# Oryza sativa Os05g0543400 (Farnesyl pyrophosphate synthase) [A0A0P0WQN9]

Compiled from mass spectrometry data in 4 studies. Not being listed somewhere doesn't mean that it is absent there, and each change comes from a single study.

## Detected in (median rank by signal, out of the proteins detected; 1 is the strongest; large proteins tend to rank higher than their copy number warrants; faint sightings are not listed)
shoot [rank 1100 of 4300 (1 study)]
shoot (Oryza sativa with Rhizoctonia solani) [rank 1300 of 4300 (1 study)]
leaf [rank 2600 of 7700 (2 studies, 2200 to 3100)]
seedling [rank 2700 of 4200 (1 study)]
seed [rank 3300 of 6000 (1 study)]

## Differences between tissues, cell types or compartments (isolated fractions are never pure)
seed vs leaf [Oryza sativa]: 1.9x lower (n=3)